Title: Gallus gallus F1P360 Uncharacterized protein

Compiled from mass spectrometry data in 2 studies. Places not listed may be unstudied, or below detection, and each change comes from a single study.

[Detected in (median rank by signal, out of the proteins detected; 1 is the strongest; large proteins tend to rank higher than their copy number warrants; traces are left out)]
* skeletal muscle — no. 200 of 1000 (1 study)
* DT40 cells — no. 710 of 6100 (1 study)
* liver — no. 440 of 1200 (1 study)

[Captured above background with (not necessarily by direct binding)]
* pull-downs of centriolar satellites from sucrose gradient fractions of chicken DT40 cells expressing PCM1-GFP; anti-GFP pull-down of PCM1-GFP vs IgG control pull-down: 27-fold (n=5)
* pull-downs of centriolar satellites from sucrose gradient fractions of chicken STIL knockout DT40 cells expressing PCM1-GFP; anti-GFP pull-down of PCM1-GFP vs IgG control pull-down, in STIL knockout cells: 16-fold (n=4)
* pull-downs of centriolar satellites from sucrose gradient fractions of chicken CEP152 knockout DT40 cells expressing PCM1-GFP; anti-GFP pull-down of PCM1-GFP vs IgG control pull-down, in CEP152 knockout cells: 7.6-fold (n=3)